**LOC100819224 (ATP synthase delta chain, chloroplastic) in Glycine max**

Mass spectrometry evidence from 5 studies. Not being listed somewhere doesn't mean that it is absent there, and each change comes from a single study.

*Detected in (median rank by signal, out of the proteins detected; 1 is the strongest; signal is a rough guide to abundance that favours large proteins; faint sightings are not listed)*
leaf (Glycine max with Tetranychus urticae) | rank 120 of 840 (1 study)
leaf | rank 680 of 1800 (4 studies, 180 to 1200)
root | rank 2500 of 5500 (1 study)